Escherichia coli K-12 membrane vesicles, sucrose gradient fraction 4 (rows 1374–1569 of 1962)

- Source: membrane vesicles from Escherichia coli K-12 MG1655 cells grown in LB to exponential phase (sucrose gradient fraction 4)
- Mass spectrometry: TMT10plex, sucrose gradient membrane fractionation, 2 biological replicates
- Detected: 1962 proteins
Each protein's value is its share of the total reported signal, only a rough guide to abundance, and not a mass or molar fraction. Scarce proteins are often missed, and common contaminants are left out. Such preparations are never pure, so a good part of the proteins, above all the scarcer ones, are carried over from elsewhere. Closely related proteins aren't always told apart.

gene,accession,description,amount (ppm),found in
letA,P0AD03,Lipophilic envelope-spanning tunnel protein A,66,2/2
lsrA,P77257,Autoinducer 2 import ATP-binding protein LsrA,66,2/2
garD,P39829,Galactarate dehydratase (L-threo-forming),66,2/2
yjaH,P32681,Uncharacterized protein YjaH,66,2/2
fhuE,P16869,Hydroxamate siderophore receptor FhuE,66,2/2
ybgC,P0A8Z3,Acyl-CoA thioester hydrolase YbgC,65,2/2
ihfB,P0A6Y1,Integration host factor subunit beta,65,2/2
ribA,P0A7I7,GTP cyclohydrolase-2,65,2/2
appY,P05052,HTH-type transcriptional regulator AppY,65,2/2
rlmH,P0A8I8,Ribosomal RNA large subunit methyltransferase H,65,2/2
hupA,P0ACF0,DNA-binding protein HU-alpha,65,2/2
uvrC,P0A8G0,UvrABC system protein C,65,2/2
ydeE,P31126,Uncharacterized MFS-type transporter YdeE,65,1/2
alaE,P64550,L-alanine exporter AlaE,65,2/2
ynaE,P76073,Uncharacterized protein YnaE,65,2/2
btuF,P37028,Vitamin B12-binding protein,65,2/2
yihG,P32129,1-acylglycerol-3-phosphate O-acyltransferase YihG,65,2/2
frmA,P25437,S-(hydroxymethyl)glutathione dehydrogenase,65,2/2
ubiF,P75728,3-demethoxyubiquinol 3-hydroxylase,64,2/2
mpl,P37773,"UDP-N-acetylmuramate--L-alanyl-gamma-D-glutamyl-meso-2,6-diaminoheptandioate ligase",64,2/2
cdaR,P37047,Carbohydrate diacid regulator,64,2/2
ydhF,P76187,Oxidoreductase YdhF,64,2/2
ypjD,P64432,Inner membrane protein YpjD,64,2/2
ymiA,P0CB62,Protein YmiA,63,2/2
yadE,P31666,Uncharacterized protein YadE,63,2/2
cysE,P0A9D4,Serine acetyltransferase,63,2/2
ugpQ,P10908,"Glycerophosphodiester phosphodiesterase, cytoplasmic",63,2/2
zraR,P14375,Transcriptional regulatory protein ZraR,62,2/2
ribD,P25539,Riboflavin biosynthesis protein RibD,62,2/2
ssb,P0AGE0,Single-stranded DNA-binding protein,62,2/2
rfbC,P37745,"dTDP-4-dehydrorhamnose 3,5-epimerase",62,2/2
aaeB,P46481,p-hydroxybenzoic acid efflux pump subunit AaeB,62,2/2
lplA,P32099,Lipoate-protein ligase A,61,2/2
uspD,P0AAB8,Universal stress protein D,61,2/2
appC,P26459,Cytochrome bd-II ubiquinol oxidase subunit 1,61,2/2
pcm,P0A7A5,Protein-L-isoaspartate O-methyltransferase,61,2/2
purT,P33221,Formate-dependent phosphoribosylglycinamide formyltransferase,61,2/2
slyD,P0A9K9,FKBP-type peptidyl-prolyl cis-trans isomerase SlyD,61,2/2
glpR,P0ACL0,Glycerol-3-phosphate regulon repressor,61,2/2
mepS,P0AFV4,Murein DD-endopeptidase MepS/Murein LD-carboxypeptidase,61,2/2
amiC,P63883,N-acetylmuramoyl-L-alanine amidase AmiC,61,2/2
glk,P0A6V8,Glucokinase,60,2/2
rsmC,P39406,Ribosomal RNA small subunit methyltransferase C,60,2/2
wecE,P27833,"dTDP-4-amino-4,6-dideoxygalactose transaminase",60,2/2
yqeB,Q46808,Uncharacterized protein YqeB,60,2/2
wecC,P27829,UDP-N-acetyl-D-mannosamine dehydrogenase,60,2/2
mug,P0A9H1,G/U mismatch-specific DNA glycosylase,60,2/2
yqeJ,Q46943,Uncharacterized protein YqeJ,60,2/2
raiA,P0AD49,Ribosome-associated inhibitor A,60,2/2
pyrH,P0A7E9,Uridylate kinase,60,2/2
gltD,P09832,Glutamate synthase [NADPH] small chain,60,2/2
ynfM,P43531,Inner membrane transport protein YnfM,60,2/2
proW,P14176,Glycine betaine/proline betaine transport system permease protein ProW,59,2/2
leuE,P76249,Leucine efflux protein,59,2/2
ubiK,Q46868,Ubiquinone biosynthesis accessory factor UbiK,59,2/2
trkG,P23849,Trk system potassium uptake protein TrkG,59,2/2
gshA,P0A6W9,Glutamate--cysteine ligase,59,2/2
hfq,P0A6X3,RNA-binding protein Hfq,59,2/2
yebZ,P76278,Inner membrane protein YebZ,59,2/2
fbaB,P0A991,Fructose-bisphosphate aldolase class 1,59,2/2
cdd,P0ABF6,Cytidine deaminase,59,2/2
yqgE,P0A8W5,UPF0301 protein YqgE,59,1/2
dgcP,P76245,Diguanylate cyclase DgcP,58,2/2
serS,P0A8L1,Serine--tRNA ligase,58,2/2
folE,P0A6T5,GTP cyclohydrolase 1,58,2/2
plsY,P60782,Probable glycerol-3-phosphate acyltransferase,58,2/2
yjhU,P39356,Uncharacterized transcriptional regulator YjhU,58,2/2
engB,P0A6P7,Probable GTP-binding protein EngB,57,2/2
yhbX,P42640,Putative transferase YhbX,57,2/2
ygdI,P65292,Uncharacterized lipoprotein YgdI,57,2/2
fdhE,P13024,Protein FdhE,57,2/2
lpxP,P0ACV2,Lipid A biosynthesis palmitoleoyltransferase,57,2/2
ldhA,P52643,D-lactate dehydrogenase,57,2/2
ydiK,P0AFS7,Putative transport protein YdiK,57,2/2
yqeF,Q46939,Probable acetyl-CoA acetyltransferase,57,2/2
rna,P21338,Ribonuclease I,57,2/2
dsbG,P77202,Thiol:disulfide interchange protein DsbG,57,2/2
tatC,P69423,Sec-independent protein translocase protein TatC,57,2/2
galE,P09147,UDP-glucose 4-epimerase,57,2/2
ydgK,P76180,Inner membrane protein YdgK,56,2/2
drpB,P76334,Cell division protein DrpB,56,2/2
torS,P39453,Sensor protein TorS,56,2/2
dxr,P45568,1-deoxy-D-xylulose 5-phosphate reductoisomerase,56,2/2
ybhM,P75769,Uncharacterized protein YbhM,56,2/2
patZ,P76594,Peptidyl-lysine N-acetyltransferase PatZ,56,2/2
msrC,P76270,Free methionine-R-sulfoxide reductase,56,2/2
murQ,P76535,N-acetylmuramic acid 6-phosphate etherase,55,2/2
gltX,P04805,Glutamate--tRNA ligase,55,2/2
galK,P0A6T3,Galactokinase,55,2/2
can,P61517,Carbonic anhydrase 2,55,2/2
ubiJ,P0ADP7,Ubiquinone biosynthesis accessory factor UbiJ,55,2/2
fimB,P0ADH5,Type 1 fimbriae regulatory protein FimB,55,2/2
dnaC,P0AEF0,Replicative helicase loader DnaC,54,2/2
ygjV,P42603,Inner membrane protein YgjV,54,1/2
secB,P0AG86,Protein-export protein SecB,54,2/2
yjjP,P0ADD5,Probable succinate transporter subunit YjjP,54,2/2
yjaG,P32680,Uncharacterized protein YjaG,54,2/2
dnaQ,P03007,DNA polymerase III subunit epsilon,54,2/2
rnhB,P10442,Ribonuclease HII,53,2/2
ydcI,P77171,Uncharacterized HTH-type transcriptional regulator YdcI,53,2/2
yaeQ,P0AA97,Uncharacterized protein YaeQ,53,2/2
napG,P0AAL3,Ferredoxin-type protein NapG,53,2/2
yfbR,P76491,5'-deoxynucleotidase YfbR,53,2/2
fhuB,P06972,Iron(3+)-hydroxamate import system permease protein FhuB,53,2/2
ykgE,P77252,Uncharacterized protein YkgE,53,2/2
nanE,P0A761,Putative N-acetylmannosamine-6-phosphate 2-epimerase,52,2/2
gmhA,P63224,Phosphoheptose isomerase,52,2/2
sgcC,P39365,Putative permease IIC component,52,2/2
yagG,P75683,Putative glycoside/cation symporter YagG,52,2/2
yihF,P32128,Uncharacterized protein YihF,52,2/2
yegD,P36928,Uncharacterized chaperone protein YegD,52,2/2
folD,P24186,Bifunctional protein FolD,52,2/2
argP,P0A8S1,HTH-type transcriptional regulator ArgP,52,2/2
yehY,P33361,Glycine betaine uptake system permease protein YehY,52,2/2
adk,P69441,Adenylate kinase,52,1/2
yghG,Q46835,Lipoprotein YghG,52,2/2
ansA,P0A962,L-asparaginase 1,52,2/2
tpiA,P0A858,Triosephosphate isomerase,52,2/2
yrfG,P64636,GMP/IMP nucleotidase YrfG,51,2/2
fepD,P23876,Ferric enterobactin transport system permease protein FepD,51,2/2
gcvA,P0A9F6,Glycine cleavage system transcriptional activator,51,2/2
mliC,P28224,Membrane-bound lysozyme inhibitor of C-type lysozyme,51,2/2
ubiI,P25535,2-octaprenylphenol hydroxylase,51,2/2
cysW,P0AEB0,Sulfate transport system permease protein CysW,51,1/2
gutM,P15081,Glucitol operon activator protein,51,2/2
rpiA,P0A7Z0,Ribose-5-phosphate isomerase A,51,1/2
ypdB,P0AE39,Transcriptional regulatory protein YpdB,50,2/2
mglB,P0AEE5,D-galactose/methyl-galactoside binding periplasmic protein MglB,50,1/2
ccmA,P33931,Cytochrome c biogenesis ATP-binding export protein CcmA,50,2/2
glgC,P0A6V1,Glucose-1-phosphate adenylyltransferase,50,2/2
luxS,P45578,S-ribosylhomocysteine lyase,50,1/2
folP,P0AC13,Dihydropteroate synthase,50,2/2
ycbB,P22525,"Probable L,D-transpeptidase YcbB",49,2/2
ycaL,P43674,Metalloprotease YcaL,49,2/2
hemC,P06983,Porphobilinogen deaminase,49,2/2
yddA,P31826,Inner membrane ABC transporter ATP-binding protein YddA,49,2/2
yjjJ,P39410,Toxin YjjJ,49,2/2
thiL,P0AGG0,Thiamine-monophosphate kinase,49,1/2
queE,P64554,7-carboxy-7-deazaguanine synthase,49,2/2
ymgG,Q7DFV3,UPF0757 protein YmgG,49,2/2
ygfZ,P0ADE8,tRNA-modifying protein YgfZ,49,2/2
bdcA,P39333,Cyclic-di-GMP-binding biofilm dispersal mediator protein,49,2/2
ubiT,P64599,Ubiquinone biosynthesis accessory factor UbiT,48,2/2
ynjD,P76909,Uncharacterized ABC transporter ATP-binding protein YnjD,48,2/2
mltF,P0AGC5,Membrane-bound lytic murein transglycosylase F,48,2/2
yeeR,P76361,Inner membrane protein YeeR,48,2/2
pnuC,P0AFK2,Nicotinamide riboside transporter PnuC,48,2/2
rbsB,P02925,Ribose import binding protein RbsB,48,2/2
eutB,P0AEJ6,Ethanolamine ammonia-lyase large subunit,47,2/2
syd,P0A8U0,Protein Syd,47,2/2
carA,P0A6F1,Carbamoyl phosphate synthase small chain,47,2/2
arsB,P0AB93,Arsenical pump membrane protein,47,2/2
cusA,P38054,Cation efflux system protein CusA,47,2/2
trmA,P23003,tRNA/tmRNA (uracil-C(5))-methyltransferase,47,2/2
grcA,P68066,Autonomous glycyl radical cofactor,47,2/2
aroF,P00888,"Phospho-2-dehydro-3-deoxyheptonate aldolase, Tyr-sensitive",46,2/2
yajQ,P0A8E7,Nucleotide-binding protein YajQ,46,2/2
yaaJ,P30143,Uncharacterized transporter YaaJ,46,2/2
mutM,P05523,Formamidopyrimidine-DNA glycosylase,46,2/2
leuA,P09151,2-isopropylmalate synthase,46,2/2
ypfN,Q2EET2,UPF0370 protein YpfN,46,1/2
ruvC,P0A814,Crossover junction endodeoxyribonuclease RuvC,45,2/2
yfbU,P0A8W8,UPF0304 protein YfbU,45,2/2
paaX,P76086,Transcriptional repressor PaaX,45,2/2
sbcB,P04995,Exodeoxyribonuclease I,45,2/2
yfgG,P64545,Protein YfgG,45,2/2
ygcG,P55140,UPF0603 protein YgcG,45,2/2
hrpB,P37024,ATP-dependent RNA helicase HrpB,45,2/2
pstC,P0AGH8,Phosphate transport system permease protein PstC,45,1/2
yidD,P0A8C8,Putative membrane protein insertion efficiency factor,45,2/2
argB,P0A6C8,Acetylglutamate kinase,45,2/2
rsd,P0AFX4,Regulator of sigma D,45,2/2
moeB,P12282,Molybdopterin-synthase adenylyltransferase,44,2/2
basR,P30843,Transcriptional regulatory protein BasR,44,2/2
yqjF,P42619,Inner membrane protein YqjF,44,2/2
mlaB,P64602,Intermembrane phospholipid transport system binding protein MlaB,44,1/2
thiD,P76422,Hydroxymethylpyrimidine/phosphomethylpyrimidine kinase,44,2/2
nadE,P18843,NH(3)-dependent NAD(+) synthetase,44,2/2
thrB,P00547,Homoserine kinase,44,2/2
rssB,P0AEV1,Regulator of RpoS,44,2/2
atoC,Q06065,Regulatory protein AtoC,43,2/2
pepQ,P21165,Xaa-Pro dipeptidase,43,2/2
kdpE,P21866,KDP operon transcriptional regulatory protein KdpE,43,2/2
ubiC,P26602,Chorismate pyruvate-lyase,43,2/2
rimP,P0A8A8,Ribosome maturation factor RimP,43,2/2
dbpA,P21693,ATP-dependent RNA helicase DbpA,43,2/2
ygcN,Q46904,Probable electron transfer flavoprotein-quinone oxidoreductase YgcN,43,2/2
tpx,P0A862,Thiol peroxidase,43,2/2
sspA,P0ACA3,Stringent starvation protein A,43,2/2
ynjF,P76226,Inner membrane protein YnjF,43,2/2
yggS,P67080,Pyridoxal phosphate homeostasis protein,43,2/2
speD,P0A7F6,S-adenosylmethionine decarboxylase proenzyme,42,2/2
yciH,P08245,Uncharacterized protein YciH,42,2/2
nanK,P45425,N-acetylmannosamine kinase,42,2/2
recC,P07648,RecBCD enzyme subunit RecC,42,2/2
bioD2,P0A6E9,ATP-dependent dethiobiotin synthetase BioD 2,42,2/2